## TG 15:0_16:0_16:1

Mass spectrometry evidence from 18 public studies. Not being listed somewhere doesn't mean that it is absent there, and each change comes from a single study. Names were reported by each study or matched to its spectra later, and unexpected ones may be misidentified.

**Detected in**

liver (Mus musculus) [3 studies]
left ventricle (Homo sapiens) [2 studies]
skeletal muscle (Danio rerio) [1 study]
HEK293 cells (Homo sapiens) [1 study]
bone (Homo sapiens) [1 study]
superior frontal grey matter (Homo sapiens) [1 study]
superior frontal white matter (Homo sapiens) [1 study]
superior parietal grey matter (Homo sapiens) [1 study]
superior parietal white matter (Homo sapiens) [1 study]
MIA PaCa-2 cells (Homo sapiens) [1 study]
dorsolateral prefrontal cortex (Homo sapiens) [1 study]
brown adipose tissue (Mus musculus) [1 study]
ear skin (Mus musculus) [1 study]
eye (Mus musculus) [1 study]
skeletal muscle (Mus musculus) [1 study]
small intestine (Mus musculus) [1 study]
testis (Mus musculus) [1 study]
white adipose tissue (Mus musculus) [1 study]
blood serum (Mus musculus) [1 study]
adipose tissue (Mus musculus) [1 study]
inguinal adipose tissue (Mus musculus) [1 study]
perigonadal adipose tissue (Mus musculus) [1 study]
lung (Mus musculus) [1 study]
bone marrow myeloid cells (Mus musculus) [1 study]
liver tumor (Mus musculus) [1 study]
mPDAC1 cells (Mus musculus) [1 study]
pancreatic cancer cells (Mus musculus) [1 study]
perigonadal white adipose tissue (Mus musculus) [1 study]

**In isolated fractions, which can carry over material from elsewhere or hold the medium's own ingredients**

blood plasma, lipoprotein fractions (Mus musculus) [1 study]

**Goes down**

KrasG12D; Trp53-null mouse pancreatic ductal adenocarcinoma cells (mPDAC1) cultured in TIFM; lipid-depleted vs lipid-replete serum, in TIFM: 2.2-fold (n=3)